## DHAR3 (Glutathione S-transferase DHAR3, chloroplastic) in Arabidopsis thaliana

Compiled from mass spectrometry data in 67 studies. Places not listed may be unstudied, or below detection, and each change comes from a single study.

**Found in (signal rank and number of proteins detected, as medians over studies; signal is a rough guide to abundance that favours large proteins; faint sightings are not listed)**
- leaf: #250 of 2100 (17 studies, middle half 210 to 380)
- leaf epidermis (Arabidopsis thaliana with Fusarium graminearum): #390 of 3600 (1 study)
- leaf epidermis: #430 of 3700 (1 study)
- seedling: #470 of 3900 (20 studies, middle half 290 to 860)
- seedling (Arabidopsis thaliana with Actinacidiphila cocklensis): #460 of 2400 (1 study)
- whole plant: #650 of 4600 (5 studies, 270 to 700)
- seedling (Arabidopsis thaliana with Actinacidiphila bryophytorum): #470 of 2400 (1 study)
- cell suspension culture: #680 of 4800 (1 study)
- rosette: #530 of 2500 (5 studies, 220 to 1200)
- shoot: #770 of 4100 (4 studies, 400 to 1800)
- seed: #1100 of 4600 (2 studies, 550 to 1700)
- cultured cells: #1000 of 3500 (3 studies, 780 to 3200)
- dry seed: #1100 of 2800 (1 study)
- embryo: #1100 of 1900 (1 study)
- root: #2100 of 3700 (2 studies, 1500 to 2800)

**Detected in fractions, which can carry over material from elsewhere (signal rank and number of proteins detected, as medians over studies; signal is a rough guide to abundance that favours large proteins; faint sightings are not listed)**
- leaf, chloroplasts: #170 of 1400 (1 study)
- leaf, soluble fraction: #220 of 2000 (2 studies, 210 to 220)
- leaf, apoplastic fluid: #180 of 1300 (1 study)
- cell suspension culture, soluble fraction: #400 of 6000 (1 study)
- leaf, ammonium sulfate fraction: #260 of 1300 (1 study)
- leaf apoplast, apoplastic fluid (Arabidopsis thaliana with Albugo laibachii): #460 of 2000 (1 study)
- cotyledon, soluble fraction: #480 of 1800 (1 study)
- seed, monosomes: #1100 of 6300 (1 study)

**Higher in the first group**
- whole seedlings of Arabidopsis thaliana Col-0 grown 3 days in the dark | 24 h white light vs 0 h (etiolated) | 1.6-fold (n=3)
- whole seedlings of Arabidopsis thaliana Col-0 grown 3 days in the dark | 72 h white light vs 0 h (etiolated) | 3.5-fold (n=3)
- whole seedlings of Arabidopsis thaliana Col-0 grown 3 days in the dark | 96 h white light vs 0 h (etiolated) | 3.3-fold (n=3)
- Arabidopsis thaliana cell suspension cultures | light-grown vs dark-grown | 1.7-fold (n=4)

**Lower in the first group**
- Arabidopsis thaliana suspension cell cultures | phosphate vs phosphate-starved | 1.6-fold (n=4)
- chromatin-enriched fraction of 5-day-old etiolated Arabidopsis thaliana al6 mutant seedling shoots | jasmonic acid vs control medium | quantified only in al6 control (n=3)
- leaves of mature rosette of Arabidopsis thaliana | ciaf1-1 mutant vs wild type Col-0 | 1.3-fold (n=2)
- seeds of Arabidopsis thaliana Col-0 | 48 h vs 26 h after imbibition | 2-fold (n=3)
- seedlings of Arabidopsis thaliana Col-0 | gun1-101 clpc1 double mutant (20 days) vs wild type (11 days) | 2.3-fold (n=3)
- 3-day-old Arabidopsis thaliana seedlings | bpg2-2 mutant vs wild type | 1.5-fold (n=3)
- 3-day-old Arabidopsis thaliana seedlings | bpg2 mutant with heterozygous uS10c deletion vs wild type | 2.7-fold (n=3)
- seedlings of Arabidopsis thaliana Col-0 | 150 mM NaCl for 2 days vs untreated, in Col-0 | 1.7-fold (n=3)
- 6-day-old Arabidopsis thaliana Col-0 seedlings | lincomycin vs untreated, in Col-0 | 4.6-fold (n=3)
- 6-day-old Arabidopsis thaliana gun1-102 mutant seedlings | lincomycin vs untreated, in gun1-102 mutant | 5.7-fold (n=3)